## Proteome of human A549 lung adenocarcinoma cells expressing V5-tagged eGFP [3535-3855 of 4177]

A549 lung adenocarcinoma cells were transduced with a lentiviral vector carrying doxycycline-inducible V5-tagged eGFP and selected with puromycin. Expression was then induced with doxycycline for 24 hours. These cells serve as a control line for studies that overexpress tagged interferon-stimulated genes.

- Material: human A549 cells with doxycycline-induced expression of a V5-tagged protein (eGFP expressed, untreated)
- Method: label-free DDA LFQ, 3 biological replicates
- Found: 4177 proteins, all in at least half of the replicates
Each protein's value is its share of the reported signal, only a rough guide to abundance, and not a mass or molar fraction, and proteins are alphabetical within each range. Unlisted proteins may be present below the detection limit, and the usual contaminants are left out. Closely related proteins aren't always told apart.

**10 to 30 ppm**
AARS2 (Alanine--tRNA ligase, mitochondrial) [Q5JTZ9]; ABHD16A (Phosphatidylserine lipase ABHD16A) [O95870]; ABI2 (Abl interactor 2) [Q9NYB9]; ACBD6 (Acyl-CoA-binding domain-containing protein 6) [Q9BR61]; ACP2 (Lysosomal acid phosphatase) [P11117]; ADD3 (Gamma-adducin) [Q9UEY8]; AFG2A (ATPase family gene 2 protein homolog A) [Q8NB90]; AGO2 (Protein argonaute-2) [Q9UKV8]; AGRN (Agrin) [O00468]; AIDA (Axin interactor, dorsalization-associated protein) [Q96BJ3]; AKAP10 (A-kinase anchor protein 10, mitochondrial) [O43572]; ALG13 (UDP-N-acetylglucosamine transferase subunit ALG13) [Q9NP73]; ALG3 (Dol-P-Man:Man(5)GlcNAc(2)-PP-Dol alpha-1,3-mannosyltransferase) [Q92685]; ANAPC5 (Anaphase-promoting complex subunit 5) [Q9UJX4].
ANK3 (Ankyrin-3) [Q12955]; ANKRD28 (Serine/threonine-protein phosphatase 6 regulatory ankyrin repeat subunit A) [O15084]; ANLN (Anillin) [Q9NQW6]; APTX (Aprataxin) [Q7Z2E3]; ARAF (Serine/threonine-protein kinase A-Raf) [P10398]; ARFGEF1 (Brefeldin A-inhibited guanine nucleotide-exchange protein 1) [Q9Y6D6]; ARHGEF10 (Rho guanine nucleotide exchange factor 10) [O15013]; ARL1 (ADP-ribosylation factor-like protein 1) [P40616]; ARMCX3 (Armadillo repeat-containing X-linked protein 3) [Q9UH62]; ARRB2 (Beta-arrestin-2) [P32121]; ASAP2 (Arf-GAP with SH3 domain, ANK repeat and PH domain-containing protein 2) [O43150]; ASCC2 (Activating signal cointegrator 1 complex subunit 2) [Q9H1I8]; ASCC3 (Activating signal cointegrator 1 complex subunit 3) [Q8N3C0]; ASPSCR1 (Tether containing UBX domain for GLUT4) [Q9BZE9].
BICD2 (Protein bicaudal D homolog 2) [Q8TD16]; BNIP3 (BCL2/adenovirus E1B 19 kDa protein-interacting protein 3) [Q12983]; C6orf120 (UPF0669 protein C6orf120) [Q7Z4R8]; CACTIN (Splicing factor Cactin) [Q8WUQ7]; CAMLG (Guided entry of tail-anchored proteins factor CAMLG) [P49069]; CAMSAP2 (Calmodulin-regulated spectrin-associated protein 2) [Q08AD1]; CASP8 (Caspase-8) [Q14790]; CDC42EP4 (Cdc42 effector protein 4) [Q9H3Q1]; CDCA5 (Sororin) [Q96FF9]; CDK13 (Cyclin-dependent kinase 13) [Q14004]; CDK5 (Cyclin-dependent kinase 5) [Q00535]; CEACAM7 (Cell adhesion molecule CEACAM7) [Q14002]; CHAF1A (Chromatin assembly factor 1 subunit A) [Q13111]; CHD8 (Chromodomain-helicase-DNA-binding protein 8) [Q9HCK8].
CLIP2 (CAP-Gly domain-containing linker protein 2) [Q9UDT6]; CLNS1A (Methylosome subunit pICln) [P54105]; CNPY3 (Protein canopy homolog 3) [Q9BT09]; COA1 (Cytochrome c oxidase assembly factor 1 homolog) [Q9GZY4]; COG1 (Conserved oligomeric Golgi complex subunit 1) [Q8WTW3]; COG2 (Conserved oligomeric Golgi complex subunit 2) [Q14746]; COG4 (Conserved oligomeric Golgi complex subunit 4) [Q9H9E3]; COG7 (Conserved oligomeric Golgi complex subunit 7) [P83436]; COIL (Coilin) [P38432]; COMMD10 (COMM domain-containing protein 10) [Q9Y6G5]; CPNE2 (Copine-2) [Q96FN4]; CPNE8 (Copine-8) [Q86YQ8]; CPSF4 (Cleavage and polyadenylation specificity factor subunit 4) [O95639]; CRNKL1 (Crooked neck-like protein 1) [Q9BZJ0].
CSGALNACT1 (Chondroitin sulfate N-acetylgalactosaminyltransferase 1) [Q8TDX6]; CTDP1 (RNA polymerase II subunit A C-terminal domain phosphatase) [Q9Y5B0]; CTDSPL2 (CTD small phosphatase-like protein 2) [Q05D32]; CUTA (Protein CutA) [O60888]; CYP20A1 (Cytochrome P450 20A1) [Q6UW02]; DCAF1 (DDB1- and CUL4-associated factor 1) [Q9Y4B6]; DDAH1 (N(G),N(G)-dimethylarginine dimethylaminohydrolase 1) [O94760]; DDI2 (Protein DDI1 homolog 2) [Q5TDH0]; DDX28 (Probable ATP-dependent RNA helicase DDX28) [Q9NUL7]; DDX49 (Probable ATP-dependent RNA helicase DDX49) [Q9Y6V7]; DDX55 (ATP-dependent RNA helicase DDX55) [Q8NHQ9]; DENND10/DENND10P1 (DENN domain-containing protein 10) [Q8TCE6]; DENND4C (DENN domain-containing protein 4C) [Q5VZ89]; DHRSX (Polyprenol dehydrogenase) [Q8N5I4].
DHX8 (ATP-dependent RNA helicase DHX8) [Q14562]; DICER1 (Endoribonuclease Dicer) [Q9UPY3]; DIP2B (Disco-interacting protein 2 homolog B) [Q9P265]; DKK1 (Dickkopf-related protein 1) [O94907]; DLG5 (Disks large homolog 5) [Q8TDM6]; DMAP1 (DNA methyltransferase 1-associated protein 1) [Q9NPF5]; DOCK1 (Dedicator of cytokinesis protein 1) [Q14185]; DRG2 (Developmentally-regulated GTP-binding protein 2) [P55039]; DST (Dystonin) [Q03001]; DUSP11 (RNA/RNP complex-1-interacting phosphatase) [O75319]; ECSIT (Evolutionarily conserved signaling intermediate in Toll pathway, mitochondrial) [Q9BQ95]; ECT2 (Protein ECT2) [Q9H8V3]; EDC3 (Enhancer of mRNA-decapping protein 3) [Q96F86]; EEFSEC (Selenocysteine-specific elongation factor) [P57772].
EIF4G3 (Eukaryotic translation initiation factor 4 gamma 3) [O43432]; EIPR1 (EARP and GARP complex-interacting protein 1) [Q53HC9]; EML2 (Echinoderm microtubule-associated protein-like 2) [O95834]; EPS15 (Epidermal growth factor receptor substrate 15) [P42566]; EPS15L1 (Epidermal growth factor receptor substrate 15-like 1) [Q9UBC2]; EPS8L3 (Epidermal growth factor receptor kinase substrate 8-like protein 3) [Q8TE67]; ERF (ETS domain-containing transcription factor ERF) [P50548]; EXOC3 (Exocyst complex component 3) [O60645]; EXOG (Nuclease EXOG, mitochondrial) [Q9Y2C4]; FAM114A2 (Protein FAM114A2) [Q9NRY5]; FAM169A (Soluble lamin-associated protein of 75 kDa) [Q9Y6X4]; FAM234A (Protein FAM234A) [Q9H0X4]; FAM91A1 (Protein FAM91A1) [Q658Y4]; FANCD2 (Fanconi anemia group D2 protein) [Q9BXW9].
FAS (Tumor necrosis factor receptor superfamily member 6) [P25445]; FAT1 (Protocadherin Fat 1) [Q14517]; FBXO22 (F-box only protein 22) [Q8NEZ5]; FERMT2 (Fermitin family homolog 2) [Q96AC1]; FHOD1 (FH1/FH2 domain-containing protein 1) [Q9Y613]; FIBP (Acidic fibroblast growth factor intracellular-binding protein) [O43427]; FLRT3 (Leucine-rich repeat transmembrane protein FLRT3) [Q9NZU0]; FOXA1 (Hepatocyte nuclear factor 3-alpha) [P55317]; GALK2 (N-acetylgalactosamine kinase) [Q01415]; GALNT10 (Polypeptide N-acetylgalactosaminyltransferase 10) [Q86SR1]; GALNT14 (Polypeptide N-acetylgalactosaminyltransferase 14) [Q96FL9]; GATAD2A (Transcriptional repressor p66-alpha) [Q86YP4]; GATD1 (Glutamine amidotransferase-like class 1 domain-containing protein 1) [Q8NB37]; GNL3L (Guanine nucleotide-binding protein-like 3-like protein) [Q9NVN8].
GPATCH1 (G patch domain-containing protein 1) [Q9BRR8]; GPATCH8 (G patch domain-containing protein 8) [Q9UKJ3]; HERC2 (E3 ubiquitin-protein ligase HERC2) [O95714]; HGH1 (Protein HGH1 homolog) [Q9BTY7]; HMGCL (Hydroxymethylglutaryl-CoA lyase, mitochondrial) [P35914]; HPF1 (Histone PARylation factor 1) [Q9NWY4]; HSPA13 (Heat shock 70 kDa protein 13) [P48723]; HSPG2 (Basement membrane-specific heparan sulfate proteoglycan core protein) [P98160]; IFT27 (Intraflagellar transport protein 27 homolog) [Q9BW83]; INCENP (Inner centromere protein) [Q9NQS7]; INTS1 (Integrator complex subunit 1) [Q8N201]; INTS9 (Integrator complex subunit 9) [Q9NV88]; IPO11 (Importin-11) [Q9UI26]; IRAK1 (Interleukin-1 receptor-associated kinase 1) [P51617].
ITFG1 (T-cell immunomodulatory protein) [Q8TB96]; ITPK1 (Inositol-tetrakisphosphate 1-kinase) [Q13572]; IWS1 (Protein IWS1 homolog) [Q96ST2]; JAK1 (Tyrosine-protein kinase JAK1) [P23458]; KANK2 (KN motif and ankyrin repeat domain-containing protein 2) [Q63ZY3]; KAT7 (Histone acetyltransferase KAT7) [O95251]; KIAA2013 (Uncharacterized protein KIAA2013) [Q8IYS2]; KIF1C (Kinesin-like protein KIF1C) [O43896]; KIF20A (Kinesin-like protein KIF20A) [O95235]; KIF22 (Kinesin-like protein KIF22) [Q14807]; KLC2 (Kinesin light chain 2) [Q9H0B6]; KLHDC4 (Kelch domain-containing protein 4) [Q8TBB5]; KYAT3 (Kynurenine--oxoglutarate transaminase 3) [Q6YP21]; LARP4B (La-related protein 4B) [Q92615].
LLPH (Protein LLP homolog) [Q9BRT6]; LMF2 (Lipase maturation factor 2) [Q9BU23]; LRCH3 (DISP complex protein LRCH3) [Q96II8]; LRRC8A (Volume-regulated anion channel subunit LRRC8A) [Q8IWT6]; LRSAM1 (E3 ubiquitin-protein ligase LRSAM1) [Q6UWE0]; LSM14B (Protein LSM14 homolog B) [Q9BX40]; LTBR (Tumor necrosis factor receptor superfamily member 3) [P36941]; MACROD1 (ADP-ribose glycohydrolase MACROD1) [Q9BQ69]; MAP3K20 (Mitogen-activated protein kinase kinase kinase 20) [Q9NYL2]; MARS2 (Methionine--tRNA ligase, mitochondrial) [Q96GW9]; MBD2 (Methyl-CpG-binding domain protein 2) [Q9UBB5]; MBD3 (Methyl-CpG-binding domain protein 3) [O95983]; MED12 (Mediator of RNA polymerase II transcription subunit 12) [Q93074]; MED14 (Mediator of RNA polymerase II transcription subunit 14) [O60244].
MED9 (Mediator of RNA polymerase II transcription subunit 9) [Q9NWA0]; METTL13 (eEF1A lysine and N-terminal methyltransferase) [Q8N6R0]; MFN1 (Mitofusin-1) [Q8IWA4]; MGAT2 (Alpha-1,6-mannosyl-glycoprotein 2-beta-N-acetylglucosaminyltransferase) [Q10469]; MLKL (Mixed lineage kinase domain-like protein) [Q8NB16]; MOV10 (Helicase MOV-10) [Q9HCE1]; MPHOSPH8 (M-phase phosphoprotein 8) [Q99549]; MRPL41 (Large ribosomal subunit protein mL41) [Q8IXM3]; MRTFB (Myocardin-related transcription factor B) [Q9ULH7]; MSH3 (DNA mismatch repair protein Msh3) [P20585]; MSRA (Mitochondrial peptide methionine sulfoxide reductase) [Q9UJ68]; MSTO1 (Protein misato homolog 1) [Q9BUK6]; MTFR1 (Mitochondrial fission regulator 1) [Q15390]; NAA20 (N-alpha-acetyltransferase 20) [P61599].
NAA35 (N-alpha-acetyltransferase 35, NatC auxiliary subunit) [Q5VZE5]; NBAS (NBAS subunit of NRZ tethering complex) [A2RRP1]; NCBP3 (Nuclear cap-binding protein subunit 3) [Q53F19]; NCK1 (SH2/SH3 adapter protein NCK1) [P16333]; NCSTN (Nicastrin) [Q92542]; NDUFAF6 (NADH dehydrogenase (ubiquinone) complex I, assembly factor 6) [Q330K2]; NELFE (Negative elongation factor E) [P18615]; NEO1 (Neogenin) [Q92859]; NEPRO (Nucleolus and neural progenitor protein) [Q6NW34]; NF1 (Neurofibromin) [P21359]; NF2 (Merlin) [P35240]; NHSL3 (NHS-like protein 3) [Q9P206]; NOM1 (Nucleolar MIF4G domain-containing protein 1) [Q5C9Z4]; NOSTRIN (Nostrin) [Q8IVI9].
NRBP1 (Nuclear receptor-binding protein) [Q9UHY1]; NSL1 (Kinetochore-associated protein NSL1 homolog) [Q96IY1]; NT5C3B (7-methylguanosine phosphate-specific 5'-nucleotidase) [Q969T7]; NUB1 (NEDD8 ultimate buster 1) [Q9Y5A7]; NUDT15 (Nucleotide triphosphate diphosphatase NUDT15) [Q9NV35]; NUDT16 (U8 snoRNA-decapping enzyme) [Q96DE0]; NUDT16L1 (Tudor-interacting repair regulator protein) [Q9BRJ7]; NUDT4 (Diphosphoinositol polyphosphate phosphohydrolase 2) [Q9NZJ9]; OCRL (Inositol polyphosphate 5-phosphatase OCRL) [Q01968]; OGA (Protein O-GlcNAcase) [O60502]; OSBPL9 (Oxysterol-binding protein-related protein 9) [Q96SU4]; OSGEP (tRNA N6-adenosine threonylcarbamoyltransferase) [Q9NPF4]; OSGEPL1 (tRNA N6-adenosine threonylcarbamoyltransferase, mitochondrial) [Q9H4B0]; OSTF1 (Osteoclast-stimulating factor 1) [Q92882].
OTUD4 (OTU domain-containing protein 4) [Q01804]; PAK1IP1 (p21-activated protein kinase-interacting protein 1) [Q9NWT1]; PALM2AKAP2 (PALM2-AKAP2 fusion protein) [Q9Y2D5]; PARVB (Beta-parvin) [Q9HBI1]; PAXBP1 (PAX3- and PAX7-binding protein 1) [Q9Y5B6]; PBXIP1 (Pre-B-cell leukemia transcription factor-interacting protein 1) [Q96AQ6]; PCDH9 (Protocadherin-9) [Q9HC56]; PDLIM7 (PDZ and LIM domain protein 7) [Q9NR12]; PHACTR4 (Phosphatase and actin regulator 4) [Q8IZ21]; PHF3 (PHD finger protein 3) [Q92576]; PHRF1 (PHD and RING finger domain-containing protein 1) [Q9P1Y6]; PI4KA (Phosphatidylinositol 4-kinase alpha) [P42356]; PIK3R4 (Phosphoinositide 3-kinase regulatory subunit 4) [Q99570]; PKN2 (Serine/threonine-protein kinase N2) [Q16513].
PKP2 (Plakophilin-2) [Q99959]; PLIN2 (Perilipin-2) [Q99541]; PLPP6 (Polyisoprenoid diphosphate/phosphate phosphohydrolase PLPP6) [Q8IY26]; PNPLA6 (Patatin-like phospholipase domain-containing protein 6) [Q8IY17]; POLA1 (DNA polymerase alpha catalytic subunit) [P09884]; POP4 (Ribonuclease P protein subunit p29) [O95707]; PPFIBP1 (Liprin-beta-1) [Q86W92]; PPP1R12C (Protein phosphatase 1 regulatory subunit 12C) [Q9BZL4]; PRKAG1 (5'-AMP-activated protein kinase subunit gamma-1) [P54619]; PRR12 (Proline-rich protein 12) [Q9ULL5]; PSMG1 (Proteasome assembly chaperone 1) [O95456]; PTCD1 (Pentatricopeptide repeat-containing protein 1, mitochondrial) [O75127]; PTPN23 (Tyrosine-protein phosphatase non-receptor type 23) [Q9H3S7]; PTPRK (Receptor-type tyrosine-protein phosphatase kappa) [Q15262].
RAB34 (Ras-related protein Rab-34) [Q9BZG1]; RBKS (Ribokinase) [Q9H477]; RBM19 (Probable RNA-binding protein 19) [Q9Y4C8]; RBM45 (RNA-binding protein 45) [Q8IUH3]; RCCD1 (RCC1 domain-containing protein 1) [A6NED2]; RELCH (RAB11-binding protein RELCH) [Q9P260]; REPIN1 (DNA-binding protein REPIN1) [Q9BWE0]; RFC1 (Replication factor C subunit 1) [P35251]; RFX1 (MHC class II regulatory factor RFX1) [P22670]; RIPK1 (Receptor-interacting serine/threonine-protein kinase 1) [Q13546]; RNF214 (RING finger protein 214) [Q8ND24]; RPAP1 (RNA polymerase II-associated protein 1) [Q9BWH6]; RPP40 (Ribonuclease P protein subunit p40) [O75818]; RPUSD3 (Mitochondrial mRNA pseudouridine synthase RPUSD3) [Q6P087].
RSF1 (Remodeling and spacing factor 1) [Q96T23]; SAMD4B (Protein Smaug homolog 2) [Q5PRF9]; SAMHD1 (Deoxynucleoside triphosphate triphosphohydrolase SAMHD1) [Q9Y3Z3]; SCYL1 (N-terminal kinase-like protein) [Q96KG9]; SDHAF2 (Succinate dehydrogenase assembly factor 2, mitochondrial) [Q9NX18]; SH3PXD2B (SH3 and PX domain-containing protein 2B) [A1X283]; SHANK2 (SH3 and multiple ankyrin repeat domains protein 2) [Q9UPX8]; SHCBP1 (SHC SH2 domain-binding protein 1) [Q8NEM2]; SKIC3 (Superkiller complex protein 3) [Q6PGP7]; SLC27A4 (Long-chain fatty acid transport protein 4) [Q6P1M0]; SLC7A6 (Y+L amino acid transporter 2) [Q92536]; SMG8 (Nonsense-mediated mRNA decay factor SMG8) [Q8ND04]; SNIP1 (Smad nuclear-interacting protein 1) [Q8TAD8]; SNX9 (Sorting nexin-9) [Q9Y5X1].
SRA1 (Steroid receptor RNA activator 1) [Q9HD15]; SRFBP1 (Serum response factor-binding protein 1) [Q8NEF9]; SRGAP2 (SLIT-ROBO Rho GTPase-activating protein 2) [O75044]; STAG1 (Cohesin subunit SA-1) [Q8WVM7]; STAT6 (Signal transducer and activator of transcription 6) [P42226]; STK3 (Serine/threonine-protein kinase 3) [Q13188]; STXBP1 (Syntaxin-binding protein 1) [P61764]; STXBP3 (Syntaxin-binding protein 3) [O00186]; SVIL (Supervillin) [O95425]; TAF6 (Transcription initiation factor TFIID subunit 6) [P49848]; TAX1BP1 (Tax1-binding protein 1) [Q86VP1]; TBC1D22A (TBC1 domain family member 22A) [Q8WUA7]; TCAF1 (TRPM8 channel-associated factor 1) [Q9Y4C2]; TCF12 (Transcription factor 12) [Q99081].
TCP11L1 (T-complex protein 11-like protein 1) [Q9NUJ3]; TELO2 (Telomere length regulation protein TEL2 homolog) [Q9Y4R8]; TIGAR (Fructose-2,6-bisphosphatase TIGAR) [Q9NQ88]; TIMM17B (Mitochondrial import inner membrane translocase subunit Tim17-B) [O60830]; TNFAIP2 (Tumor necrosis factor alpha-induced protein 2) [Q03169]; TNPO2 (Transportin-2) [O14787]; TOR4A (Torsin-4A) [Q9NXH8]; TRABD (TraB domain-containing protein) [Q9H4I3]; TRAPPC8 (Trafficking protein particle complex subunit 8) [Q9Y2L5]; TRIM24 (Transcription intermediary factor 1-alpha) [O15164]; TRIM26 (Tripartite motif-containing protein 26) [Q12899]; TRUB2 (Pseudouridylate synthase TRUB2, mitochondrial) [O95900]; TTC17 (Tetratricopeptide repeat protein 17) [Q96AE7]; TTF2 (Transcription termination factor 2) [Q9UNY4].
TUSC3 (Dolichyl-diphosphooligosaccharide--protein glycosyltransferase subunit TUSC3) [Q13454]; TXNL4A (Thioredoxin-like protein 4A) [P83876]; UBE2J1 (Ubiquitin-conjugating enzyme E2 J1) [Q9Y385]; UBE2Q1 (Ubiquitin-conjugating enzyme E2 Q1) [Q7Z7E8]; UBE2V2 (Ubiquitin-conjugating enzyme E2 variant 2) [Q15819]; UBE3C (Ubiquitin-protein ligase E3C) [Q15386]; UBE4B (Ubiquitin conjugation factor E4 B) [O95155]; UEVLD (Ubiquitin-conjugating enzyme E2 variant 3) [Q8IX04]; UHRF2 (E3 ubiquitin-protein ligase UHRF2) [Q96PU4]; UNC119B (Protein unc-119 homolog B) [A6NIH7]; UPF2 (Regulator of nonsense transcripts 2) [Q9HAU5]; UPF3B (Regulator of nonsense transcripts 3B) [Q9BZI7]; UPK1B (Uroplakin-1b) [O75841]; USP15 (Ubiquitin carboxyl-terminal hydrolase 15) [Q9Y4E8].
USP19 (Ubiquitin carboxyl-terminal hydrolase 19) [O94966]; USP22/USP27X (Ubiquitin carboxyl-terminal hydrolase 22) [Q9UPT9]; USP24 (Ubiquitin carboxyl-terminal hydrolase 24) [Q9UPU5]; USP47 (Ubiquitin carboxyl-terminal hydrolase 47) [Q96K76]; VARS2 (Valine--tRNA ligase, mitochondrial) [Q5ST30]; VEZF1 (Vascular endothelial zinc finger 1) [Q14119]; VEZT (Vezatin) [Q9HBM0]; VPS26B (Vacuolar protein sorting-associated protein 26B) [Q4G0F5]; VPS33A (Vacuolar protein sorting-associated protein 33A) [Q96AX1]; VPS33B (Vacuolar protein sorting-associated protein 33B) [Q9H267]; VPS53 (Vacuolar protein sorting-associated protein 53 homolog) [Q5VIR6]; WASF2 (Actin-binding protein WASF2) [Q9Y6W5]; WDR26 (WD repeat-containing protein 26) [Q9H7D7]; WDR91 (WD repeat-containing protein 91) [A4D1P6].
WRAP53 (Telomerase Cajal body protein 1) [Q9BUR4]; WTAP (Pre-mRNA-splicing regulator WTAP) [Q15007]; XRCC4 (DNA repair protein XRCC4) [Q13426]; YIF1B (Protein YIF1B) [Q5BJH7]; YIPF6 (Protein YIPF6) [Q96EC8]; YTHDC2 (3'-5' RNA helicase YTHDC2) [Q9H6S0]; ZC3H7A (Zinc finger CCCH domain-containing protein 7A) [Q8IWR0]; ZFX/ZFY (Zinc finger X-chromosomal protein) [P17010]; ZFYVE16 (Zinc finger FYVE domain-containing protein 16) [Q7Z3T8]; ZNF24 (Zinc finger protein 24) [P17028]; ZNF592 (Zinc finger protein 592) [Q92610]; ZNF609 (Zinc finger protein 609) [O15014]; ZPR1 (Zinc finger protein ZPR1) [O75312].